Proteins in conditioned medium from unstimulated human LX-2 hepatic stellate cells (1 to 253 of 5063)

This is culture medium conditioned by LX-2 cells, an immortalized human hepatic stellate cell line, grown without TGF-β1 stimulation. Hepatic stellate cells secrete extracellular matrix and signalling proteins, and these become abundant when the cells activate during liver fibrosis. It is the non-activated reference for the secretome.

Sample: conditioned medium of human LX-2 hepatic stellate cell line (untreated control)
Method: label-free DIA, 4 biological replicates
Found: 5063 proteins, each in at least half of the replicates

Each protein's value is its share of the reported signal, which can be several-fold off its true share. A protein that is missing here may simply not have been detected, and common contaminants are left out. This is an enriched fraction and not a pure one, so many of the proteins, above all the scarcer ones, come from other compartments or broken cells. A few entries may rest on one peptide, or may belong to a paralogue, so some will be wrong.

| symbol | name | share (%) |
| --- | --- | --- |
| H2AC21 | Histone H2A type 2-B | 4.7 |
| H2BC5/H2BC4/H2BC18/… | Histone H2B type 1-D | 3.5 |
| SERPINE1 | Plasminogen activator inhibitor 1 | 2.4 |
| SPARC | SPARC | 2.1 |
| GAPDH | Glyceraldehyde-3-phosphate dehydrogenase | 1.9 |
| ENO1 | Alpha-enolase | 1.9 |
| VIM | Vimentin | 1.9 |
| ACTB | Actin, cytoplasmic 1 | 1.8 |
| YWHAE | 14-3-3 protein epsilon | 1.7 |
| H4C1 | Histone H4 | 1.5 |
| FN1 | Fibronectin | 1.4 |
| MSN | Moesin | 0.98 |
| COL1A1 | Collagen alpha-1(I) chain | 0.93 |
| TPI1 | Triosephosphate isomerase | 0.91 |
| PKM | Pyruvate kinase PKM | 0.83 |
| H2AC20/H2AC18 | Histone H2A type 2-C | 0.81 |
| H1-4 | Histone H1.4 | 0.75 |
| HSPA8 | Heat shock cognate 71 kDa protein | 0.75 |
| NME1 | Nucleoside diphosphate kinase A | 0.73 |
| CFL1 | Cofilin-1 | 0.66 |
| PFN1 | Profilin-1 | 0.65 |
| ACTN1 | Alpha-actinin-1 | 0.64 |
| H3-7 | Histone H3-7 | 0.62 |
| EEF1A1/EEF1A1P5 | Elongation factor 1-alpha 1 | 0.59 |
| RPS27A | Ubiquitin-ribosomal protein eS31 fusion protein | 0.57 |
| YWHAZ | 14-3-3 protein zeta/delta | 0.56 |
| LDHA | L-lactate dehydrogenase A chain | 0.53 |
| CXCL12 | Stromal cell-derived factor 1 | 0.5 |
| B2M | Beta-2-microglobulin | 0.49 |
| LGALS1 | Galectin-1 | 0.48 |
| MYH9 | Myosin-9 | 0.46 |
| TGFBI | Transforming growth factor-beta-induced protein ig-h3 | 0.45 |
| ALDOA | Fructose-bisphosphate aldolase A | 0.44 |
| CST3 | Cystatin-C | 0.44 |
| ANXA2 | Annexin A2 | 0.44 |
| THBS1 | Thrombospondin-1 | 0.42 |
| PPIA | Peptidyl-prolyl cis-trans isomerase A | 0.42 |
| PGAM1 | Phosphoglycerate mutase 1 | 0.4 |
| HSP90AA1 | Heat shock protein HSP 90-alpha | 0.4 |
| EEF1A2 | Elongation factor 1-alpha 2 | 0.4 |
| HSP90AB1 | Heat shock protein HSP 90-beta | 0.4 |
| TIMP1 | Metalloproteinase inhibitor 1 | 0.39 |
| TRAP1 | Heat shock protein 75 kDa, mitochondrial | 0.39 |
| QSOX1 | Sulfhydryl oxidase 1 | 0.39 |
| TUBA1C | Tubulin alpha-1C chain | 0.38 |
| HSPE1 | 10 kDa heat shock protein, mitochondrial | 0.38 |
| MAP2K1 | Dual specificity mitogen-activated protein kinase kinase 1 | 0.37 |
| PRDX1 | Peroxiredoxin-1 | 0.37 |
| LGALS3BP | Galectin-3-binding protein | 0.36 |
| TPM3 | Tropomyosin alpha-3 chain | 0.36 |
| LDHB | L-lactate dehydrogenase B chain | 0.33 |
| RPLP2 | Large ribosomal subunit protein P2 | 0.33 |
| CALM1/CALM2/CALM3 | Calmodulin-1 | 0.33 |
| TXN | Thioredoxin | 0.33 |
| TAGLN2 | Transgelin-2 | 0.31 |
| SPOCK1 | Testican-1 | 0.31 |
| PTX3 | Pentraxin-related protein PTX3 | 0.3 |
| EEF2 | Elongation factor 2 | 0.27 |
| TUBB3 | Tubulin beta-3 chain | 0.27 |
| H1-5 | Histone H1.5 | 0.26 |
| MYL6 | Myosin light polypeptide 6 | 0.26 |
| FSTL1 | Follistatin-related protein 1 | 0.25 |
| TUBB4B | Tubulin beta-4B chain | 0.24 |
| ACTA2 | Actin, aortic smooth muscle | 0.24 |
| UCHL1 | Ubiquitin carboxyl-terminal hydrolase isozyme L1 | 0.24 |
| PGK1 | Phosphoglycerate kinase 1 | 0.23 |
| H2BC26 | Histone H2B type 3-B | 0.22 |
| FLNA | Filamin-A | 0.22 |
| IGFBP7 | Insulin-like growth factor-binding protein 7 | 0.22 |
| GSTP1 | Glutathione S-transferase P | 0.21 |
| MIF | Macrophage migration inhibitory factor | 0.21 |
| ARHGDIA | Rho GDP-dissociation inhibitor 1 | 0.21 |
| CLU | Clusterin | 0.21 |
| MMP1 | Interstitial collagenase | 0.21 |
| HSP90B1 | Endoplasmin | 0.2 |
| CLSTN1 | Calsyntenin-1 | 0.2 |
| GPI | Glucose-6-phosphate isomerase | 0.2 |
| CD44 | CD44 antigen | 0.19 |
| RAN | GTP-binding nuclear protein Ran | 0.19 |
| HMCN1 | Hemicentin-1 | 0.19 |
| H3C1/H3-3A/H3C15 | Histone H3.1 | 0.18 |
| CAP1 | Adenylyl cyclase-associated protein 1 | 0.18 |
| YWHAG | 14-3-3 protein gamma | 0.17 |
| COL12A1 | Collagen alpha-1(XII) chain | 0.17 |
| WDR1 | WD repeat-containing protein 1 | 0.17 |
| YWHAQ | 14-3-3 protein theta | 0.17 |
| ACTN4 | Alpha-actinin-4 | 0.17 |
| EEF1G | Elongation factor 1-gamma | 0.17 |
| MMP2 | 72 kDa type IV collagenase | 0.17 |
| HSPA1L | Heat shock 70 kDa protein 1-like | 0.17 |
| RRBP1 | Ribosome-binding protein 1 | 0.16 |
| EEF1B2 | Elongation factor 1-beta | 0.16 |
| PLS3 | Plastin-3 | 0.16 |
| RPLP1 | Large ribosomal subunit protein P1 | 0.16 |
| DPYSL3 | Dihydropyrimidinase-related protein 3 | 0.16 |
| NCL | Nucleolin | 0.15 |
| LDHAL6B | L-lactate dehydrogenase A-like 6B | 0.15 |
| HMGB1 | High mobility group protein B1 | 0.15 |
| STIP1 | Stress-induced-phosphoprotein 1 | 0.15 |
| NME2 | Nucleoside diphosphate kinase B | 0.15 |
| TKTL2 | Transketolase-like protein 2 | 0.15 |
| HNRNPA1 | Heterogeneous nuclear ribonucleoprotein A1 | 0.14 |
| TIMP2 | Metalloproteinase inhibitor 2 | 0.14 |
| LMNA | Prelamin-A/C | 0.14 |
| HNRNPA2B1 | Heterogeneous nuclear ribonucleoproteins A2/B1 | 0.13 |
| HSPA1A/HSPA1B | Heat shock 70 kDa protein 1A | 0.13 |
| HNRNPK | Heterogeneous nuclear ribonucleoprotein K | 0.13 |
| NPM1 | Nucleophosmin | 0.13 |
| EZR | Ezrin | 0.13 |
| PSAP | Prosaposin | 0.13 |
| YWHAB | 14-3-3 protein beta/alpha | 0.13 |
| CORO1C | Coronin-1C | 0.13 |
| PRDX6 | Peroxiredoxin-6 | 0.13 |
| THBS2 | Thrombospondin-2 | 0.12 |
| TLN1 | Talin-1 | 0.12 |
| TKT | Transketolase | 0.12 |
| ATIC | Bifunctional purine biosynthesis protein ATIC | 0.12 |
| PDIA3 | Protein disulfide-isomerase A3 | 0.12 |
| GDI2 | Rab GDP dissociation inhibitor beta | 0.12 |
| CLTC | Clathrin heavy chain 1 | 0.12 |
| UBE2V2 | Ubiquitin-conjugating enzyme E2 variant 2 | 0.12 |
| PARK7 | Parkinson disease protein 7 | 0.11 |
| HSPA6 | Heat shock 70 kDa protein 6 | 0.11 |
| XPNPEP3 | Xaa-Pro aminopeptidase 3 | 0.11 |
| KPNB1 | Importin subunit beta-1 | 0.11 |
| CTSL | Procathepsin L | 0.11 |
| UBE2N | Ubiquitin-conjugating enzyme E2 N | 0.11 |
| S100A11 | Protein S100-A11 | 0.11 |
| TBCA | Tubulin-specific chaperone A | 0.11 |
| AHNAK | Neuroblast differentiation-associated protein AHNAK | 0.11 |
| CALR | Calreticulin | 0.11 |
| STMN1 | Stathmin | 0.11 |
| EIF4A1 | Eukaryotic initiation factor 4A-I | 0.11 |
| PSME1 | Proteasome activator complex subunit 1 | 0.11 |
| FLNC | Filamin-C | 0.1 |
| P4HB | Protein disulfide-isomerase | 0.1 |
| PCNA | Proliferating cell nuclear antigen | 0.1 |
| TPM4 | Tropomyosin alpha-4 chain | 0.1 |
| SOD1 | Superoxide dismutase [Cu-Zn] | 0.1 |
| CCBE1 | Collagen and calcium-binding EGF domain-containing protein 1 | 0.1 |
| MDH1 | Malate dehydrogenase, cytoplasmic | 0.1 |
| PRDX2 | Peroxiredoxin-2 | 0.1 |
| CPA4 | Carboxypeptidase A4 | 0.099 |
| TUBB | Tubulin beta chain | 0.098 |
| CUTA | Protein CutA | 0.098 |
| DAG1 | Dystroglycan 1 | 0.098 |
| SH3BGRL3 | SH3 domain-binding glutamic acid-rich-like protein 3 | 0.097 |
| LAMA5 | Laminin subunit alpha-5 | 0.097 |
| PPIB | Peptidyl-prolyl cis-trans isomerase B | 0.096 |
| TUBA4A | Tubulin alpha-4A chain | 0.096 |
| RAC1 | Ras-related C3 botulinum toxin substrate 1 | 0.095 |
| FLNB | Filamin-B | 0.095 |
| HSPD1 | 60 kDa heat shock protein, mitochondrial | 0.094 |
| ECM1 | Extracellular matrix protein 1 | 0.094 |
| SERPINH1 | Serpin H1 | 0.093 |
| OAT | Ornithine aminotransferase, mitochondrial | 0.092 |
| PRPF19 | Pre-mRNA-processing factor 19 | 0.091 |
| SYNCRIP | Heterogeneous nuclear ribonucleoprotein Q | 0.09 |
| SNRPE | Small nuclear ribonucleoprotein E | 0.09 |
| NAP1L1 | Nucleosome assembly protein 1-like 1 | 0.09 |
| MYL9 | Myosin regulatory light polypeptide 9 | 0.088 |
| HNRNPD | Heterogeneous nuclear ribonucleoprotein D0 | 0.088 |
| STC2 | Stanniocalcin-2 | 0.087 |
| POSTN | Periostin | 0.087 |
| AHNAK2 | Protein AHNAK2 | 0.087 |
| CAPZA1 | F-actin-capping protein subunit alpha-1 | 0.086 |
| TAGLN | Transgelin | 0.084 |
| RPSA | Small ribosomal subunit protein uS2 | 0.083 |
| RAB35 | Ras-related protein Rab-35 | 0.083 |
| LMNB1 | Lamin-B1 | 0.083 |
| SUMO2 | Small ubiquitin-related modifier 2 | 0.082 |
| HNRNPAB | Heterogeneous nuclear ribonucleoprotein A/B | 0.082 |
| VCL | Vinculin | 0.082 |
| PSMA1 | Proteasome subunit alpha type-1 | 0.082 |
| EIF5A | Eukaryotic translation initiation factor 5A-1 | 0.081 |
| BASP1 | Brain acid soluble protein 1 | 0.081 |
| COL3A1 | Collagen alpha-1(III) chain | 0.079 |
| RBBP7 | Histone-binding protein RBBP7 | 0.079 |
| CLIC1 | Chloride intracellular channel protein 1 | 0.078 |
| NUCB1 | Nucleobindin-1 | 0.078 |
| PTMS | Parathymosin | 0.077 |
| AGRN | Agrin | 0.076 |
| DSTN | Destrin | 0.075 |
| IGFBP6 | Insulin-like growth factor-binding protein 6 | 0.075 |
| ANXA5 | Annexin A5 | 0.075 |
| HNRNPC | Heterogeneous nuclear ribonucleoproteins C1/C2 | 0.075 |
| SUB1 | Activated RNA polymerase II transcriptional coactivator p15 | 0.075 |
| COL6A3 | Collagen alpha-3(VI) chain | 0.074 |
| ACLY | ATP-citrate synthase | 0.074 |
| MARCKS | Myristoylated alanine-rich C-kinase substrate | 0.074 |
| CDH2 | Cadherin-2 | 0.073 |
| GANAB | Neutral alpha-glucosidase AB | 0.072 |
| CLEC11A | C-type lectin domain family 11 member A | 0.072 |
| HSPA4 | Heat shock 70 kDa protein 4 | 0.072 |
| VAT1 | Synaptic vesicle membrane protein VAT-1 homolog | 0.072 |
| PEBP1 | Phosphatidylethanolamine-binding protein 1 | 0.072 |
| SERPING1 | Plasma protease C1 inhibitor | 0.071 |
| RPL12 | Large ribosomal subunit protein uL11 | 0.07 |
| MTPN | Myotrophin | 0.07 |
| EEF1D | Elongation factor 1-delta | 0.07 |
| G3BP2 | Ras GTPase-activating protein-binding protein 2 | 0.069 |
| CRYZ | Quinone oxidoreductase | 0.069 |
| MDH2 | Malate dehydrogenase, mitochondrial | 0.068 |
| PRSS23 | Serine protease 23 | 0.068 |
| KRT18 | Keratin, type I cytoskeletal 18 | 0.068 |
| ANP32B | Acidic leucine-rich nuclear phosphoprotein 32 family member B | 0.068 |
| FBN1 | Fibrillin-1 | 0.067 |
| FASN | Fatty acid synthase | 0.067 |
| PRDX5 | Peroxiredoxin-5, mitochondrial | 0.067 |
| DBI | Acyl-CoA-binding protein | 0.067 |
| KPNA2 | Importin subunit alpha-1 | 0.066 |
| SERPINB6 | Serpin B6 | 0.066 |
| CYFIP1 | Cytoplasmic FMR1-interacting protein 1 | 0.066 |
| COL6A1 | Collagen alpha-1(VI) chain | 0.065 |
| TUBB6 | Tubulin beta-6 chain | 0.065 |
| COL4A2 | Collagen alpha-2(IV) chain | 0.065 |
| SNRPB2 | U2 small nuclear ribonucleoprotein B'' | 0.064 |
| UBE2V1 | Ubiquitin-conjugating enzyme E2 variant 1 | 0.064 |
| RACK1 | Small ribosomal subunit protein RACK1 | 0.064 |
| SET | Protein SET | 0.064 |
| IPO5 | Importin-5 | 0.063 |
| FBLN2 | Fibulin-2 | 0.063 |
| LOXL2 | Lysyl oxidase homolog 2 | 0.063 |
| CUL4B | Cullin-4B | 0.062 |
| SNRPGP15/SNRPG | Putative small nuclear ribonucleoprotein G-like protein 15 | 0.062 |
| RNPEP | Aminopeptidase B | 0.061 |
| NONO | Non-POU domain-containing octamer-binding protein | 0.061 |
| VCP | Transitional endoplasmic reticulum ATPase | 0.061 |
| MYL12B | Myosin regulatory light chain 12B | 0.06 |
| PSMA4 | Proteasome subunit alpha type-4 | 0.06 |
| DKK3 | Dickkopf-related protein 3 | 0.06 |
| RHOA | Transforming protein RhoA | 0.059 |
| NPC2 | NPC intracellular cholesterol transporter 2 | 0.059 |
| FKBP1A | Peptidyl-prolyl cis-trans isomerase FKBP1A | 0.059 |
| PPP2CA | Serine/threonine-protein phosphatase 2A catalytic subunit alpha isoform | 0.059 |
| ALDH2 | Aldehyde dehydrogenase, mitochondrial | 0.059 |
| EIF6 | Eukaryotic translation initiation factor 6 | 0.059 |
| PDLIM1 | PDZ and LIM domain protein 1 | 0.058 |
| CCNDBP1 | Cyclin-D1-binding protein 1 | 0.058 |
| H1-0 | Histone H1.0 | 0.057 |
| TXNL1 | Thioredoxin-like protein 1 | 0.057 |
| PSMA7 | Proteasome subunit alpha type-7 | 0.057 |
| ILF3 | Interleukin enhancer-binding factor 3 | 0.057 |
| IGFBP5 | Insulin-like growth factor-binding protein 5 | 0.056 |
| AXL | Tyrosine-protein kinase receptor UFO | 0.056 |
| GLO1 | Lactoylglutathione lyase | 0.056 |
| EIF3A | Eukaryotic translation initiation factor 3 subunit A | 0.056 |
| PSME3 | Proteasome activator complex subunit 3 | 0.055 |
| PCOLCE | Procollagen C-endopeptidase enhancer 1 | 0.055 |
| CCT5 | T-complex protein 1 subunit epsilon | 0.055 |
| HSPA5 | Endoplasmic reticulum chaperone BiP | 0.054 |
| PSMB1 | Proteasome subunit beta type-1 | 0.054 |
| DUT | Deoxyuridine 5'-triphosphate nucleotidohydrolase, mitochondrial | 0.054 |

Classic secreted stellate-cell products rank high: PAI-1, SPARC, fibronectin, type I collagen, the chemokine CXCL12 and TIMP1. Histones, glycolytic enzymes and cytoskeletal proteins are also abundant. These most likely come from cells that lysed or released vesicles, so not every protein here is actively secreted.